## SPAC3F10.08c, Uncharacterized protein C3F10.08c in Schizosaccharomyces pombe

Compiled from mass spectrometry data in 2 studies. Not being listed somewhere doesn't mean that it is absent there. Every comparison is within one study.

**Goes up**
* thiamine (3 h, slp1 repression) vs no thiamine (3 h) [fission yeast p41-nmt1:slp1 cells grown in EMM]: 1.7× (n=4)
* thiamine (4 h, slp1 repression) vs 0 h [fission yeast p41-nmt1:slp1 cells grown in EMM]: 1.5× (n=4)
* thiamine (5 h, slp1 repression) vs 0 h [fission yeast p41-nmt1:slp1 cells grown in EMM]: 1.7× (n=4)

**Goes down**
* phosphate-free medium for 4 h vs before starvation [Schizosaccharomyces pombe whole-cell lysates]: 2.4×
* phosphate-free medium for 8 h vs before starvation [Schizosaccharomyces pombe whole-cell lysates]: 4.3×
* phosphate-free medium for 12 h vs before starvation [Schizosaccharomyces pombe whole-cell lysates]: 4×
* phosphate-free medium for 24 h vs before starvation [Schizosaccharomyces pombe whole-cell lysates]: 3.2×